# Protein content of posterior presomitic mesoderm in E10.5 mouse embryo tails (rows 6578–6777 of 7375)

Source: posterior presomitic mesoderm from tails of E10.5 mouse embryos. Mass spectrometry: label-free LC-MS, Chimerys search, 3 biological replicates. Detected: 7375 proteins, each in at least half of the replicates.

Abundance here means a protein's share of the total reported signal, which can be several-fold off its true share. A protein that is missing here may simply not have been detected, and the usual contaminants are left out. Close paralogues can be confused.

gene_name,abundance (ppm)
Scrn3,1.2
Sft2d2,1.2
Daglb,1.1
Vamp5,1.1
Ift70b,1.1
Osbpl2,1.1
Taf3,1.1
Nhlrc3,1.1
Fam177a1,1.1
Acbd5,1.1
Dtx2,1.1
Kdm8,1.1
Cmtm7,1.1
Pibf1,1.1
Aph1a,1.1
S100g,1.1
Fer,1.1
Entpd6,1.1
Pnpla6,1.1
Cntrl,1.1
Trim3,1.1
Gtf2h3,1.1
Dipk2a,1.1
Pex10,1.1
Gtf2ird1,1.1
Sc5d,1.1
Kat2a,1.1
Sft2d3,1.1
Rpgr,1.1
Glmp,1.1
Mkrn1,1.1
Sat2,1.1
Zfp511,1.1
Pdcd7,1.1
Rab33b,1.1
Syk,1.1
Cars,1.1
Tbc1d9,1.1
Odc1,1.1
Ttc19,1.1
Usp22,1.1
Gemin8,1.1
Dhtkd1,1.1
Ncoa4,1.1
Rdh14,1.1
Ugcg,1.1
Lig4,1.1
Slc8a2,1.1
Gamt,1.1
Cdc7,1.1
Clk1,1.1
Rhbdf1,1.1
Fabp4,1.1
mKIAA1480,1
Micall2,1
Dnlz,1
Mafb,1
Slc9a3r2,1
Efr3a,1
Rhobtb3,1
Bbip1,1
Bcl7b,1
Ddx25,1
Lztr1,1
Klhl7,1
Maob,1
C2cd5,1
Ift88,1
Pank1,1
Bard1,1
Znf260,1
Traf7,1
Selenos,1
Ociad2,1
Me1,1
Tmem223,1
Zfp970,1
Rtl8b,1
Tab3,1
Gm14326,1
Icam1,1
Ccdc71l,1
Sorl1,1
Cdkn1b,1
Med21,0.99
Cntfr,0.99
Eme1,0.99
Aldoart1,0.99
Dnajc16,0.99
Alas2,0.99
Arl10,0.99
Mnt,0.99
mKIAA1042,0.99
Rbm18,0.99
Sox3,0.99
Tmem242,0.98
Zfp949,0.98
Coq8b,0.98
Rpgrip1l,0.98
Hopx,0.98
Amd2,0.98
Nfatc3,0.98
Dync2i2,0.98
Tm7sf2,0.98
Tada1,0.98
Fbxo45,0.98
Cpped1,0.97
Kif18b,0.97
Crybg3,0.97
Tbc1d24,0.97
Dtx3,0.97
Ubxn2b,0.96
Mgmt,0.96
Ppp1r14a,0.96
Vav3,0.96
Pgap1,0.96
Ing2,0.96
Hrg,0.96
Aplf,0.95
Mrtfa,0.95
Prl7a1,0.95
Trim59,0.95
Chml,0.95
Kif21a,0.94
Zfp664,0.94
Mrpl34,0.94
Ing1,0.94
Senp2,0.94
Bbx,0.94
Col5a2,0.93
Ighv1-31,0.93
Atxn7l3,0.93
Depdc5,0.93
Pptc7,0.93
Lgals3,0.93
Rfwd3,0.93
Decr2,0.93
Txnl4b,0.93
Fam104a,0.92
Gzf1,0.92
Prr14,0.92
Tyro3,0.92
Slc25a25,0.92
Csl,0.92
Tyw5,0.91
Dpy19l1,0.91
Lysmd2,0.91
Dennd1a,0.91
Plagl2,0.91
Ccdc91,0.91
Rtl8c,0.91
Lpl,0.91
Ext1,0.91
Gba2,0.91
Rps6kb2,0.91
Inhca,0.91
Copz2,0.91
Mus81,0.9
Gnao1,0.9
Pet100,0.9
Wtip,0.9
Oaf,0.9
Dpy19l3,0.9
Cby1,0.9
Fgd4,0.9
Zdhhc3,0.9
Zfp646,0.9
Slc35b1,0.9
Q3UJC8,0.9
Efcab7,0.9
Tbrg1,0.89
AW146154,0.89
Ikzf1,0.89
Lrrc42,0.89
Cplx2,0.89
Slain1,0.89
Yif1a,0.89
Smdt1,0.89
Nckipsd,0.89
Zfp799,0.89
Rnf41,0.89
Secisbp2,0.89
Lrig2,0.88
Scml2,0.88
Efnb3,0.88
Zswim9,0.88
Eapp,0.88
Spata5l1,0.87
Nr2f2,0.87
Pten,0.87
Rnf187,0.87
Med26,0.86
Maff,0.86
Leng1,0.86
Ilvbl,0.86
Ptprj,0.86
Mmrn2,0.86
Cramp1,0.86
Dolpp1,0.86
Cbfa2t2,0.86